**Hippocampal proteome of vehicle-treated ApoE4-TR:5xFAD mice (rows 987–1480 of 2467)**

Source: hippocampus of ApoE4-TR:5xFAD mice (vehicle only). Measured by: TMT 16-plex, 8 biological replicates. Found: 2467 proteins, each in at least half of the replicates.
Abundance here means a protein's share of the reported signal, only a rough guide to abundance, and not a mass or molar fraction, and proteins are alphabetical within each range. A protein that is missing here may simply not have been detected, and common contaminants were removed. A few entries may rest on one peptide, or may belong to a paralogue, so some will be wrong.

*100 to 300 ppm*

| gene name | accession |
| --- | --- |
| Acaca | Q5SWU9 |
| Acadm | P45952 |
| Acap2 | A0A338P6P6 |
| Acat2 | Q8CAY6 |
| Acot10 | Q32MW3 |
| Acot11 | A2AVR6 |
| Acot13 | Q9CQR4 |
| Actn2 | Q9JI91 |
| Actr10 | Q9QZB7 |
| Actr3b | Q641P0 |
| Adap1 | E9PY16 |
| Adk | P55264 |
| Adprs | Q8CG72 |
| Adsl | P54822 |
| Aimp1 | Q3UZG4 |
| Alcam | Q61490 |
| Anxa11 | P97384 |
| Anxa3 | O35639 |
| Ap3d1 | O54774 |
| Apmap | Q9D7N9 |
| Arf4 | P61750 |
| Arhgap32 | Q811P8 |
| Arhgap35 | Q91YM2 |
| Arhgef2 | Q60875 |
| Arl3 | Q9WUL7 |
| Asap1 | E9QN63 |
| Atp2b3 | Q0VF55 |
| Atp5pf | P97450 |
| Bcap31 | Q61335 |
| Bles03 | Q8VD62 |
| Blmh | Q8R016 |
| Blvrb | E9PZC3 |
| Brk1 | Q91VR8 |
| Brsk2 | Q69Z98 |
| Bzw1 | A0A087WQS2 |
| Cacybp | Q9CXW3 |
| Camkk2 | Q8C078 |
| Capn2 | O08529 |
| Capn5 | O08688 |
| Cask | O70589 |
| Cbr3 | Q8K354 |
| Ccdc177 | Q3UHB8 |
| Ccny | Q8BGU5 |
| Cdc42bpb | Q7TT50 |
| Cdh2 | P15116 |
| Cdipt | Q8VDP6 |
| Celf2 | Q9Z0H4 |
| Chmp2a | Q9DB34 |
| Chmp4b | Q9D8B3 |
| Ckap5 | A2AGT5 |
| Cldn11 | Q60771 |
| Clip1 | F8WIA1 |
| Cmbl | Q8R1G2 |
| Cnksr2 | Q80YA9 |
| Cntfr | O88507 |
| Cntnap2 | E9QNF7 |
| Copg1 | Q9QZE5 |
| Cops6 | O88545 |
| Cox7c | P17665 |
| Cpt1c | Q8BGD5 |
| Crk | Q64010 |
| Cryab | P23927 |
| Cryz | P47199 |
| Csnk2b | P67871 |
| Ctnnd2 | O35927 |
| Cul1 | Q9WTX6 |
| Cul3 | Q9JLV5 |
| Cul5 | G3X914 |
| Cyb5a | P56395 |
| Cyb5r3 | F2Z456 |
| Cyth2 | P63034 |
| Dctn4 | Q8CBY8 |
| Dgkb | Q6NS52 |
| Dhrs4 | Q99LB2 |
| Diras2 | Q5PR73 |
| Dlg1 | E9Q9H0 |
| Dlgap3 | Q6PFD5 |
| Dnaja4 | Q9JMC3 |
| Dnajc11 | Q5U458 |
| Dnajc8 | Q6NZB0 |
| Dock4 | P59764 |
| Dpysl3 | E9PWE8 |
| Dtna | A0A1Y7VL34 |
| Dync1i1 | D3Z0M6 |
| Echdc1 | Q9D9V3 |
| Eif2s1 | Q6ZWX6 |
| Eif2s3x | Q9Z0N1 |
| Eif3a | P23116 |
| Eif3l | Q8QZY1 |
| Eif4e | P63073 |
| Eif4g1 | Q6NZJ6 |
| Epb41l2 | Q80UE5 |
| Epha4 | Q03137 |
| Ephx1 | Q9D379 |
| Erp44 | Q9D1Q6 |
| Exoc1 | Q6P1Y9 |
| Exoc8 | Q6PGF7 |
| Fah | P35505 |
| Fahd1 | Q8R0F8 |
| Fau | P62862 |
| Fis1 | Q9CQ92 |
| Fkbp4 | P30416 |
| Flot1 | O08917 |
| Fth1 | P09528 |
| Fxr1 | Q61584 |
| Gatd1 | Q8BFQ8 |
| Gcdh | A0A0A0MQ68 |
| Gdap1l1 | Q8VE33 |
| Ggps1 | Q9WTN0 |
| Git1 | Q68FF6 |
| Gk | Q64516 |
| Glg1 | Q61543 |
| Glrx5 | Q80Y14 |
| Gm20431 | E9PY39 |
| Gm5580 | A0A0N4SVP8 |
| Gna13 | P27601 |
| Gnpda1 | O88958 |
| Gpc1 | Q9QZF2 |
| Gpx4 | O70325 |
| Grm3 | Q9QYS2 |
| Grm5 | Q3UVX5 |
| Gss | P51855 |
| Gucy1b1 | O54865 |
| Hagh | G5E8T9 |
| Hapln2 | Q9ESM3 |
| Hcfc1 | B1AUX2 |
| Hexb | P20060 |
| Hnrnpa1 | Q5EBP8 |
| Hnrnpc | Q9Z204 |
| Hnrnpf | Q9Z2X1 |
| Hook3 | Q8BUK6 |
| Hpcal1 | P62748 |
| Hras | Q61411 |
| Hsd17b4 | P51660 |
| Iars2 | Q8BIJ6 |
| Igsf5 | D3YXH0 |
| Ilf3 | Q45VK5 |
| Inpp1 | P49442 |
| Inpp4a | D3Z230 |
| Iqgap2 | Q3UQ44 |
| Irgq | Q8VIM9 |
| Itpa | Q9D892 |
| Kalrn | A2CG49 |
| Kctd12 | A0A0R4J2B2 |
| Kif2a | P28740 |
| Klc1 | O88447 |
| Lancl2 | Q9JJK2 |
| Lcmt1 | A0A0U1RNF2 |
| Lingo1 | A9DA50 |
| Lman2 | Q9DBH5 |
| Lrpap1 | P55302 |
| Lrrc57 | Q8JZX5 |
| Lypla1 | P97823 |
| Lypla2 | Q9WTL7 |
| Macroh2a2 | Q8CCK0 |
| Magi2 | A0A0G2JE00 |
| Map1s | Q8C052 |
| Map2k6 | P70236 |
| Map2k7 | Q8CE90 |
| Map7 | D3YWN7 |
| Mapk10 | E9QN59 |
| Matr3 | Q8K310 |
| Mfn2 | Q80U63 |
| Micu3 | Q9CTY5 |
| Mif | P34884 |
| Mpc2 | Q9D023 |
| Mpp3 | Q6XE40 |
| Mpst | Q99J99 |
| Mras | O08989 |
| Mtx1 | F7C846 |
| Napa | Q9DB05 |
| Nars1 | Q8BP47 |
| Nckipsd | Q9ESJ4 |
| Ndrg1 | Q62433 |
| Ndufa6 | Q9CQZ5 |
| Ndufb3 | Q9CQZ6 |
| Ndufb6 | Q3UIU2 |
| Ndufs5 | Q99LY9 |
| Nfs1 | Q9Z1J3 |
| Nfu1 | A0A0N4SUH8 |
| Nlgn3 | A2AGI2 |
| Nmt1 | O70310 |
| Nolc1 | A0A286YDV7 |
| Nsmf | Q99NF2 |
| Ntrk2 | P15209 |
| Nucks1 | Q80XU3 |
| Nudt21 | Q9CQF3 |
| Nutf2 | P61971 |
| Pa2g4 | P50580 |
| Pacs1 | Q8K212 |
| Padi2 | Q08642 |
| Pafah1b3 | Q61205 |
| Paics | Q9DCL9 |
| Pak3 | Q61036 |
| Pakap | O54931 |
| Pdap1 | Q3UHX2 |
| Pdcd6 | P12815 |
| Pde1b | Q01065 |
| Pdia6 | Q3TML0 |
| Pdlim5 | D9J302 |
| Pgam5 | Q8BX10 |
| Pgbd5 | D3YZI9 |
| Pithd1 | Q8BWR2 |
| Pitpnc1 | Q8K4R4 |
| Pitpnm1 | O35954 |
| Pitpnm2 | Q6ZPQ6 |
| Pkp4 | Q68FH0 |
| Plaa | P27612 |
| Plcl2 | Q8K394 |
| Plpp3 | Q99JY8 |
| Plppr4 | Q7TME0 |
| Pls3 | B1AX58 |
| Ppm1e | Q80TL0 |
| Ppp1ca | P62137 |
| Ppp3r1 | Q63810 |
| Ppp6c | Q9CQR6 |
| Prex1 | Q69ZK0 |
| Prkag2 | Q91WG5 |
| Prkca | Q4VA93 |
| Psma5 | Q9Z2U1 |
| Psmb3 | Q9R1P1 |
| Pspc1 | Q8R326 |
| Ptgds | O09114 |
| Ptpn11 | P35235 |
| Ptprd | Q64487 |
| Ptprs | B0V2N1 |
| Rab1a | P62821 |
| Rab3gap2 | E9QKE4 |
| Rab4b | Q91ZR1 |
| Rap1gap | A2ALS4 |
| Rapgef2 | A0A0A6YWG7 |
| Rexo2 | Q9D8S4 |
| Rgs6 | A0A087WPD1 |
| Rhog | P84096 |
| Rph3a | P47708 |
| Rpl12 | P35979 |
| Rpl28 | P41105 |
| Rpl35a | O55142 |
| Rpl5 | P47962 |
| Rpn2 | Q9DBG6 |
| Rps14 | P62264 |
| Rps28 | P62858 |
| Sacm1l | Q9EP69 |
| Safb | S4R1M2 |
| Sbds | P70122 |
| Scai | Q8C8N2 |
| Scamp1 | Q8K021 |
| Scamp4 | Q9JKV5 |
| Scp2 | P32020 |
| Sdr39u1 | Q5M8N4 |
| Sec22b | O08547 |
| Selenbp1 | P17563 |
| Selenow | P63300 |
| Sepsecs | Q6P6M7 |
| Sf3b2 | Q3UJB0 |
| Sf3b3 | Q921M3 |
| Sfxn1 | Q99JR1 |
| Sgip1 | Q8VD37 |
| Sh3glb2 | A2AWI7 |
| Skp1 | Q9WTX5 |
| Slc12a2 | E9QM38 |
| Slc24a2 | Q8BUN9 |
| Slc25a1 | Q8JZU2 |
| Slc27a1 | Q60714 |
| Slc2a1 | P17809 |
| Smpd3 | Q9JJY3 |
| Snd1 | Q78PY7 |
| Snrpa | Q62189 |
| Snrpn | P63163 |
| Snx2 | Q9CWK8 |
| Snx27 | Q3UHD6 |
| Sorbs2 | B9EKP8 |
| Spr | Q91XH5 |
| Srgap3 | F8VPQ4 |
| Srr | Q9QZX7 |
| Stam | P70297 |
| Stxbp3 | Q60770 |
| Stxbp5 | Q8K400 |
| Suclg2 | Q9Z2I8 |
| Sugt1 | Q9CX34 |
| Tanc2 | A2A690 |
| Tfg | Q9Z1A1 |
| Them4 | Q3UUI3 |
| Timm44 | O35857 |
| Tiprl | Q8BH58 |
| Tmed10 | Q9D1D4 |
| Tmem30a | Q8VEK0 |
| Tmem65 | Q4VAE3 |
| Tollip | Q9QZ06 |
| Tomm40 | Q9QYA2 |
| Tpm4 | Q6IRU2 |
| Trio | Q0KL02 |
| Ttyh1 | Q9D3A9 |
| Twf2 | Q9Z0P5 |
| Txn | P10639 |
| Txndc17 | Q9CQM5 |
| Txnl1 | Q8CDN6 |
| Uba2 | Q9Z1F9 |
| Ube2i | P63280 |
| Ube2m | P61082 |
| Ube2o | Q6ZPJ3 |
| Ubxn6 | Q99PL6 |
| Ufc1 | Q9CR09 |
| Usp7 | E9PXY8 |
| Vat1 | Q62465 |
| Vps45 | P97390 |
| Vps51 | Q3UVL4 |
| Vps52 | Q8C754 |
| Vps53 | Q8CCB4 |
| Vwa5a | Q99KC8 |
| Wdr37 | Q8CBE3 |

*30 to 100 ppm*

| gene name | accession |
| --- | --- |
| Abcb7 | Q61102 |
| Abcd3 | P55096 |
| Acyp1 | E9QJT5 |
| Adam22 | Q9R1V6 |
| Adprh | P54923 |
| Afdn | E9Q9C3 |
| Agpat4 | Q8K4X7 |
| Aifm1 | Q9Z0X1 |
| Ak2 | Q9WTP6 |
| Akap7 | Q7TN79 |
| Aldh3a2 | B1ATI0 |
| Ap3s2 | Q8BSZ2 |
| Api5 | O35841 |
| Appl1 | Q8K3H0 |
| Arcn1 | Q5XJY5 |
| Arfgef3 | Q3UGY8 |
| Arhgap21 | B7ZCJ1 |
| Arhgap26 | Q6ZQ82 |
| Asah1 | Q9WV54 |
| Aspa | Q8R3P0 |
| Atp5mk | Q78IK2 |
| Atp6v1f | Q9D1K2 |
| BC067074 | F6RXI4 |
| Bcas3 | B1AR74 |
| Birc6 | O88738 |
| Brsk1 | Q5RJI5 |
| Btf3l4 | Q9CQH7 |
| C2cd2l | Q80X80 |
| Calm1 | Q3UKW2 |
| Calu | O35887 |
| Camk2d | A0A0G2JGS4 |
| Cbx3 | P23198 |
| Ccdc124 | Q9D8X2 |
| Cenpv | Q9CXS4 |
| Chl1 | P70232 |
| Clcn3 | P51791 |
| Clstn1 | Q9EPL2 |
| Cnn3 | Q9DAW9 |
| Cntn2 | Q61330 |
| Coro2a | B1AVH5 |
| Cpsf6 | H3BJW3 |
| Creld1 | Q91XD7 |
| Cse1l | Q9ERK4 |
| Csnk1g3 | Q8C4X2 |
| Ctnnd1 | E9Q8Z8 |
| Dbnl | Q62418 |
| Dclk2 | A0A0A6YX71 |
| Ddhd2 | A0A1B0GSA5 |
| Dgkh | A0JP53 |
| Dhrs7 | A0A1Y7VN19 |
| Dlgap2 | Q0VF59 |
| Dmtn | Q9WV69 |
| Dnaja1 | P63037 |
| Dock10 | Q8BZN6 |
| Dpp3 | Q99KK7 |
| Dusp3 | B1AQF4 |
| Dync1li2 | Q6PDL0 |
| Eci2 | Q9WUR2 |
| Eea1 | Q8BL66 |
| Eftud2 | A2AH85 |
| Eif1a | Q60872 |
| Eif2s2 | Q99L45 |
| Eif3b | Q8JZQ9 |
| Eif3c | Q8R1B4 |
| Eif3d | O70194 |
| Elfn2 | Q68FM6 |
| Eml2 | Q7TNG5 |
| Epm2aip1 | Q8VEH5 |
| Exoc2 | Q9D4H1 |
| Exoc5 | Q3TPX4 |
| Exoc6b | A6H5Z3 |
| Fam162a | Q9D6U8 |
| Fmr1 | E9QAS8 |
| Fsd1 | Q7TPM6 |
| Fubp1 | Q3UUU2 |
| Gabbr2 | Q80T41 |
| Gabrg2 | P22723 |
| Gclc | P97494 |
| Gdap1 | O88741 |
| Gldc | Q91W43 |
| Gm20671 | F6TVX7 |
| Gmpr | Q9DCZ1 |
| Gna11 | P21278 |
| Gspt1 | Q8R050 |
| Gyg | K3W4S6 |
| H2bc26 | Q8CGP0 |
| Hdhd3 | Q9CYW4 |
| Hdlbp | Q8VDJ3 |
| Hebp1 | A0A140T8J4 |
| Hepacam | Q640R3 |
| Hexa | P29416 |
| Hnrnph2 | P70333 |
| Huwe1 | A2AFQ0 |
| Ik | Q9Z1M8 |
| Isyna1 | Q9JHU9 |
| Itgav | P43406 |
| Itm2c | Q91VK4 |
| Kbtbd11 | Q8BNW9 |
| Kif3b | Q61771 |
| Kif5b | Q61768 |
| Lgals1 | P16045 |
| Lgalsl | Q8VED9 |
| Map2k2 | Q63932 |
| Map4k3 | E9QNE9 |
| Marcksl1 | P28667 |
| Mmut | P16332 |
| Mrps27 | Q8BK72 |
| Mrps34 | Q9JIK9 |
| Msn | P26041 |
| Mtmr1 | I7HJQ9 |
| Mtmr2 | Q9Z2D1 |
| Mtor | Q9JLN9 |
| Myh14 | Q6URW6 |
| Nap1l1 | P28656 |
| Ncs1 | Q8BNY6 |
| Nudt16 | Q6P3D0 |
| Osbpl10 | S4R1M9 |
| Pabpc4 | Q6PHQ9 |
| Pdcd5 | D3Z7Q5 |
| Pef1 | Q8BFY6 |
| Pfdn4 | Q3UWL8 |
| Plpbp | A0A1B0GRP7 |
| Plxna1 | P70206 |
| Ppib | P24369 |
| Praf2 | Q9JIG8 |
| Prmt5 | A0A0R4J049 |
| Prxl2b | Q9DB60 |
| Psmc5 | P62196 |
| Psmd6 | Q99JI4 |
| Psmd7 | P26516 |
| Psme1 | P97371 |
| Ptpra | P18052 |
| Puf60 | Q3UEB3 |
| Pycr3 | Q9DCC4 |
| Rgs14 | P97492 |
| Rhot1 | Q8BG51 |
| Rlbp1 | Q9Z275 |
| Rp2 | Q9EPK2 |
| Rpl18 | P35980 |
| Rpl23 | P62830 |
| Rpl35 | Q6ZWV7 |
| Rps24 | P62849 |
| Rps8 | P62242 |
| Rragd | B1AWT3 |
| Rras2 | P62071 |
| Rsu1 | Q01730 |
| RTRAF | Q9CQE8 |
| Ruvbl2 | Q9WTM5 |
| Sar1b | Q9CQC9 |
| Sarnp | Q9D1J3 |
| Scg2 | Q03517 |
| Sec23a | Q01405 |
| Sec24c | G3X972 |
| Serpinh1 | P19324 |
| Set | Q9EQU5 |
| Sgsm1 | B2RQR5 |
| Shfl | Q8CAK3 |
| Sipa1l1 | Q8C0T5 |
| Slc25a51 | A2AKW0 |
| Slc27a4 | Q91VE0 |
| Snrnp70 | Q62376 |
| Sort1 | Q6PHU5 |
| Srm | Q64674 |
| Syne1 | A0A1L1STC6 |
| Synpo | Q8CC35 |
| Synpr | Q8BGN8 |
| Syt12 | Q920N7 |
| Syt2 | A0A0R4J2C2 |
| Tbc1d24 | Q3UUG6 |
| Tenm2 | A0A0A0MQ92 |
| Thumpd1 | Q99J36 |
| Tmed9 | Q99KF1 |
| Tmem33 | Q9CR67 |
| Tpp1 | O89023 |
| Trim2 | E9QKC6 |
| Trnt1 | Q8K1J6 |
| Tsr2 | H7BWY8 |
| Ubxn1 | Q922Y1 |
| Uggt1 | Q6P5E4 |
| Vcpip1 | A0A0R4J0M9 |
| Vps26b | Q8C0E2 |
| Vps33b | P59016 |
| Wdr13 | Q91V09 |